**SNCG, Gamma-synuclein in Homo sapiens [O76070] (entries 1 to 226 of 452)**

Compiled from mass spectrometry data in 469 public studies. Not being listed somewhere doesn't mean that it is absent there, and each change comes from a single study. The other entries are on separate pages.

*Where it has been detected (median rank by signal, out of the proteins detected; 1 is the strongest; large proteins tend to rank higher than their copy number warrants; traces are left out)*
* motor cortex | rank 28 of 3000 (1 study)
* iPSC-derived dopaminergic neurons | rank 110 of 8800 (1 study)
* hippocampus | rank 100 of 4100 (3 studies, 81 to 280)
* dorsolateral prefrontal cortex | rank 87 of 2800 (1 study)
* MCF7-TR cells | rank 68 of 1300 (1 study)
* MFM223 and MDA-MB-231 cells | rank 170 of 6900 (1 study)
* medulla oblongata | rank 120 of 2900 (1 study)
* HCC1937 cells | rank 150 of 4100 (1 study)
* Capan-2 cells | rank 140 of 3700 (2 studies, 84 to 200)
* brainstem | rank 150 of 4000 (1 study)
* midbrain organoids | rank 210 of 6300 (1 study)
* induced neurons | rank 220 of 5900 (5 studies, 200 to 470)
* substantia nigra | rank 170 of 3200 (4 studies, 100 to 230)
* iPSC-derived neurons | rank 250 of 6800 (4 studies, 52 to 460)
* HT-29 cells | rank 270 of 7100 (6 studies, 90 to 4300)
* cerebral cortex | rank 270 of 5500 (5 studies, 160 to 1500)
* iPSC-derived midbrain dopaminergic neurons | rank 320 of 6800 (2 studies, 150 to 490)
* frontal cortex | rank 260 of 3500 (6 studies, 120 to 510)
* brain | rank 290 of 4300 (6 studies, 120 to 1800)
* urinary bladder | rank 300 of 4600 (1 study)
* temporal lobe | rank 290 of 3800 (1 study)
* EGI-1 cells | rank 380 of 5800 (1 study)
* amygdala | rank 220 of 1700 (1 study)
* femoral artery | rank 320 of 3600 (1 study)
* cerebellum | rank 330 of 3700 (5 studies, 200 to 880)
* subcutaneous adipose tissue | rank 310 of 3100 (4 studies, 180 to 1500)
* parietal cortex | rank 380 of 3700 (1 study)
* cerebellar cortex | rank 240 of 1500 (1 study)
* premotor cortex | rank 390 of 3700 (1 study)
* occipital cortex | rank 410 of 3800 (1 study)
* iPSC-derived podocytes | rank 400 of 3400 (1 study)
* synovial membrane | rank 610 of 7000 (1 study)
* ovarian tumor | rank 660 of 8100 (2 studies, 180 to 1100)
* coronary artery | rank 220 of 880 (1 study)
* adrenal gland | rank 620 of 6300 (3 studies, 600 to 840)
* iPSC-derived neuronal cells | rank 710 of 7600 (1 study)
* peripheral nerve | rank 170 of 450 (1 study)
* luminal progenitor cells | rank 640 of 5800 (1 study)
* middle temporal gyrus | rank 490 of 3200 (1 study)
* olfactory bulb | rank 480 of 3000 (2 studies, 460 to 500)
* JSQ-3 cells | rank 500 of 3300 (1 study)
* cultured breast cell line | rank 740 of 6900 (1 study)
* white matter | rank 460 of 2600 (5 studies, 110 to 620)
* sensorimotor cortex | rank 510 of 3200 (1 study)
* pheochromocytoma cells | rank 550 of 3600 (1 study)
* visceral adipose tissue | rank 440 of 2300 (3 studies, 350 to 510)
* spinal cord | rank 260 of 820 (1 study)
* H292 cells | rank 380 of 1700 (1 study)
* cortical organoids | rank 660 of 4900 (2 studies, 540 to 780)
* prefrontal cortex | rank 400 of 1600 (3 studies, 140 to 460)
* SQ20B cells | rank 560 of 3200 (1 study)
* inner foreskin | rank 240 of 580 (1 study)
* outer foreskin | rank 250 of 600 (1 study)
* lung microvascular endothelial cells | rank 700 of 4600 (1 study)
* intestine | rank 490 of 2200 (1 study)
* Purkinje cells | rank 620 of 3400 (1 study)
* Panc 10.05 cells | rank 810 of 5500 (1 study)
* retina | rank 700 of 4100 (2 studies)
* skin organoid epidermis | rank 930 of 7100 (1 study)
* NCI-H292 cells | rank 500 of 2000 (1 study)
* EA.hy926 cells | rank 990 of 7900 (2 studies, 620 to 1400)
* liver endothelial cells | rank 1000 of 8400 (1 study)
* COR-L24 cells | rank 1000 of 8500 (1 study)
* MDA-MB-415 cells | rank 720 of 4000 (1 study)
* dermal lymphatic endothelial cells | rank 780 of 4600 (1 study)
* Caki-2 cells | rank 670 of 3300 (1 study)
* trigeminal ganglion | rank 560 of 2300 (1 study)
* brainstem organoids | rank 670 of 3000 (1 study)
* T47D cells | rank 810 of 4300 (8 studies, middle half 330 to 1200)
* occipital artery | rank 800 of 4200 (1 study)
* infrarenal aorta | rank 600 of 2300 (1 study)
* fibroblastic foci | rank 660 of 2700 (1 study)
* internal thoracic artery endothelial cells | rank 700 of 3000 (1 study)
* colon organoids | rank 870 of 4500 (2 studies, 610 to 1100)
* lung endothelial cells | rank 1200 of 8500 (1 study)
* WaGa cells (Homo sapiens with Merkel cell polyomavirus) | rank 860 of 4200 (1 study)
* dentate gyrus | rank 930 of 4900 (1 study)
* MCF10A cells | rank 1000 of 5600 (9 studies, middle half 920 to 1200)
* breast | rank 880 of 4200 (4 studies, 760 to 1400)
* SU-DIPGXIII cells | rank 690 of 2600 (1 study)
* H460 cells | rank 1100 of 6500 (1 study)
* neurons | rank 1100 of 5800 (1 study)
* lymph node perfusate | rank 550 of 1500 (1 study)
* PeTa cells | rank 870 of 3700 (1 study)
* metastatic tumor | rank 660 of 2100 (1 study)
* cerebrospinal fluid | rank 450 of 950 (4 studies, 200 to 650)
* SK-BR-3 cells | rank 980 of 4500 (2 studies, 590 to 1400)
* HaCaT cells | rank 920 of 3900 (7 studies, 490 to 2300)
* carotid atherosclerotic plaque | rank 810 of 3000 (2 studies, 720 to 890)
* A-498 cells | rank 1100 of 5300 (2 studies, 840 to 1300)
* temporal artery | rank 950 of 4200 (1 study)
* pluripotent stem cell-derived neurons | rank 940 of 4100 (1 study)
* kidney endothelial cells | rank 1400 of 8500 (1 study)
* iris | rank 780 of 2800 (1 study)
* TT cells | rank 1400 of 8100 (1 study)
* urothelial tumor cells | rank 970 of 3700 (1 study)
* iPSC-derived neural cells | rank 1400 of 8300 (1 study)
* seminal vesicle | rank 680 of 1800 (1 study)
* A431/CCKBR cells | rank 960 of 3500 (1 study)
* colon submucosa/wall | rank 890 of 3000 (1 study)
* blood outgrowth endothelial cells | rank 1500 of 8300 (1 study)
* urothelial tumoroids | rank 1000 of 3800 (1 study)
* dermal microvascular endothelial cells | rank 1300 of 6500 (1 study)
* carotid artery | rank 770 of 2200 (1 study)
* brain endothelial cells | rank 1500 of 8500 (1 study)
* dermal interstitial fluid | rank 500 of 900 (1 study)
* PL45 cells | rank 830 of 2500 (1 study)
* cardiac endothelial cells | rank 1600 of 8400 (1 study)
* adrenal medulla | rank 860 of 2400 (1 study)
* HUVEC | rank 1400 of 6300 (6 studies, 800 to 1800)
* glioblastoma | rank 1100 of 4300 (2 studies, 170 to 2100)
* spleen | rank 1000 of 3200 (1 study)
* endothelial colony forming cells | rank 1600 of 8300 (1 study)
* glioblastoma tumor | rank 1000 of 3100 (1 study)
* olfactory mucosa | rank 1000 of 3300 (1 study)
* ECRF24 cells | rank 1100 of 3300 (1 study)
* coronary artery endothelial cells | rank 1200 of 3900 (4 studies, 1100 to 1900)
* mammary xenograft tumor (Homo sapiens with Mus musculus) | rank 1700 of 8100 (1 study)
* telencephalic organoids | rank 1500 of 5900 (1 study)
* K562 cells | rank 1500 of 6100 (13 studies, middle half 1000 to 1600)
* ovary | rank 1200 of 3600 (2 studies, 730 to 1600)
* temporal cortex | rank 1400 of 4800 (2 studies, 1100 to 1700)
* SW1990 cells | rank 1700 of 7000 (1 study)
* pancreatic ductal adenocarcinoma xenograft (Homo sapiens with Mus musculus) | rank 1100 of 2800 (1 study)
* bronchial epithelial cells (Homo sapiens with Severe acute respiratory syndrome-related coronavirus) | rank 1500 of 5400 (1 study)
* aortic endothelial cells | rank 1600 of 6100 (2 studies, 1300 to 1800)
* aortic valve | rank 1300 of 3800 (1 study)
* hippocampal graft (Homo sapiens with Mus musculus) | rank 1800 of 7600 (1 study)
* mitral valve | rank 1100 of 3000 (1 study)
* synovial fibroblasts | rank 1300 of 4100 (2 studies, 640 to 2000)
* RT-112 cells | rank 1100 of 2600 (2 studies, 810 to 1300)
* skin | rank 1400 of 4500 (4 studies, 580 to 2400)
* liver spheroids | rank 1700 of 5900 (1 study)
* testis | rank 1700 of 5700 (1 study)
* teratoma | rank 1300 of 3400 (1 study)
* Merkel cell carcinoma xenograft tumor (Homo sapiens with Mus musculus) | rank 2300 of 11000 (1 study)
* duodenum | rank 770 of 1200 (1 study)
* prostate | rank 1100 of 2500 (3 studies, 530 to 2600)
* HCT116 cells | rank 1700 of 5800 (25 studies, middle half 1400 to 2500)
* SKOV3-IP1 cells | rank 1800 of 6300 (1 study)
* neural progenitor cells | rank 2000 of 7300 (3 studies, 1500 to 2200)
* NIH:OVCAR-3 cells | rank 1600 of 4900 (1 study)
* NCI-H1568 cells | rank 2000 of 7200 (1 study)
* nasal mucosa | rank 1500 of 4000 (1 study)
* bronchial epithelial cells | rank 1800 of 5500 (1 study)
* KURAMOCHI cells | rank 1700 of 5100 (1 study)
* right atrium | rank 1800 of 5200 (2 studies, 1700 to 1900)
* pancreatic cancer cell lines | rank 1500 of 3500 (1 study)
* bronchial epithelial cells (Homo sapiens with Severe acute respiratory syndrome coronavirus 2) | rank 1800 of 5400 (1 study)
* MIA PaCa-2 cells | rank 1800 of 5200 (5 studies, 510 to 3200)
* liver microtissues | rank 910 of 1300 (1 study)
* breast tumor | rank 1700 of 4500 (4 studies, 280 to 2900)
* high-grade glioma | rank 1500 of 3500 (2 studies, 1500 to 1600)
* HGEK-16 gingival keratinocytes (Homo sapiens with Aggregatibacter aphrophilus) | rank 1500 of 3300 (1 study)
* double-positive cells | rank 2000 of 5800 (1 study)
* HGEK-16 gingival keratinocytes (Homo sapiens with Aggregatibacter actinomycetemcomitans) | rank 1500 of 3300 (1 study)
* lung | rank 1700 of 4000 (8 studies, middle half 1600 to 2100)
* colon mucosa | rank 1800 of 4600 (2 studies, 1700 to 1900)
* liver sinusoidal endothelial cells | rank 2200 of 6800 (1 study)
* hCMEC/D3 cells | rank 2000 of 5500 (2 studies, 1800 to 2300)
* Huh7 cells (Homo sapiens with Severe acute respiratory syndrome coronavirus 2) | rank 1800 of 4200 (1 study)
* iPSC-derived cortical neurons | rank 2000 of 5500 (2 studies, 1200 to 2900)
* H441 cells | rank 2400 of 7600 (1 study)
* left atrium | rank 2000 of 5300 (1 study)
* MKL-1 cells (Homo sapiens with Merkel cell polyomavirus) | rank 1700 of 3900 (1 study)
* BT-20 cells | rank 2200 of 6000 (2 studies, 1100 to 3200)
* MCF-7 cells | rank 2300 of 7000 (6 studies, 360 to 5300)
* OVCAR-3 cells | rank 2400 of 7300 (3 studies, 1200 to 4400)
* pancreatic cancer cells | rank 2300 of 6300 (3 studies, 210 to 2500)
* HaCaT cells (Homo sapiens with Human alphaherpesvirus 1) | rank 2200 of 5800 (1 study)
* 22Rv1 cells | rank 2100 of 5600 (4 studies, 1300 to 4600)
* cerebral organoids | rank 2200 of 6100 (7 studies, 850 to 3700)
* MCF7 and T47D cells | rank 2500 of 7400 (1 study)
* head and neck squamous cell carcinoma tumor | rank 2800 of 9200 (1 study)
* brain microvascular endothelial cells | rank 2300 of 6500 (2 studies, 2300 to 2400)
* umbilical vein endothelial cells | rank 2200 of 5600 (4 studies, 1000 to 3800)
* HGEK-16 gingival keratinocytes | rank 1600 of 3100 (1 study)
* HGEK-16 gingival keratinocytes (Homo sapiens with Aggregatibacter aphrophilus with Aggregatibacter actinomycetemcomitans) | rank 1700 of 3300 (1 study)
* stem cell-derived cerebral organoids | rank 2200 of 5600 (1 study)
* colon | rank 2100 of 4800 (3 studies, 1900 to 2500)
* thoracic aorta | rank 2500 of 6800 (1 study)
* HCCLM3 cells | rank 2300 of 5800 (1 study)
* A431 cells | rank 2400 of 6200 (4 studies, 600 to 3900)
* left ventricle | rank 2200 of 5000 (3 studies, 1000 to 2400)
* right ventricle myocardium | rank 1600 of 2600 (1 study)
* GSC456 glioblastoma stem cells | rank 2600 of 7000 (1 study)
* HMEC-1 cells | rank 1800 of 3300 (1 study)
* alveolar type 2 epithelial cells | rank 1600 of 2600 (1 study)
* U2OS cells | rank 2900 of 8700 (3 studies, 2700 to 5000)
* AsPC-1 cells | rank 2600 of 6700 (1 study)
* microglia | rank 2700 of 7200 (1 study)
* neural stem cell spheroids | rank 1700 of 2600 (1 study)
* kidney tubulointerstitium | rank 2700 of 6800 (1 study)
* iPSC-derived endothelial cells | rank 2700 of 6700 (1 study)
* endothelial cells | rank 2200 of 4300 (1 study)
* MDA-MB-231 cells | rank 2700 of 6400 (7 studies, 240 to 6200)
* muscle-tendon tissue | rank 1800 of 3000 (1 study)
* dermal fibroblasts | rank 2400 of 5000 (3 studies, 2200 to 4700)
* induced pluripotent stem cells | rank 3000 of 7700 (5 studies, 2500 to 4500)
* ovarian carcinoma | rank 2300 of 4400 (1 study)
* kidney | rank 1900 of 3000 (1 study)
* pancreatic neuroendocrine neoplasm | rank 2900 of 7000 (1 study)
* tear fluid | rank 1900 of 3100 (2 studies, 1800 to 2000)
* mammary epithelial and breast cancer cell lines | rank 2300 of 4300 (1 study)
* HEK293T cells | rank 3000 of 7300 (5 studies, 900 to 4900)
* urothelial cells (Homo sapiens with BK polyomavirus) | rank 3100 of 7500 (1 study)
* urothelial cells | rank 3100 of 7500 (1 study)
* colon cancer cells | rank 2800 of 6100 (1 study)
* tonsil | rank 2500 of 5000 (1 study)
* Caco-2 cells (Homo sapiens with Severe acute respiratory syndrome coronavirus 2) | rank 2600 of 5200 (1 study)
* articular chondrocytes | rank 3100 of 7200 (1 study)
* organotypic epidermis | rank 3000 of 6700 (1 study)
* bile duct | rank 2500 of 4600 (1 study)
* SU.86.86 cells | rank 3300 of 7900 (1 study)
* liver | rank 3200 of 7000 (3 studies, 2500 to 4900)
* skin fibroblasts | rank 3000 of 6400 (2 studies, 2500 to 3600)
* coronary artery smooth muscle cells | rank 2400 of 4000 (1 study)
* cartilage chondrocytes | rank 2100 of 3100 (1 study)
* SK-N-BE(2) cells | rank 3100 of 6800 (2 studies, 1800 to 4500)
* pancreatic tumor | rank 3500 of 8200 (2 studies, 2500 to 4400)
* thyroid gland | rank 2400 of 4000 (1 study)
* ileum | rank 2300 of 3500 (1 study)
* choroid plexus organoids | rank 3100 of 6300 (1 study)
* iPSC-derived cardiomyocyte differentiation culture | rank 2600 of 4400 (1 study)
* kidney organoids | rank 2500 of 4200 (1 study)
* A2780 cells | rank 2700 of 4900 (3 studies, 690 to 4100)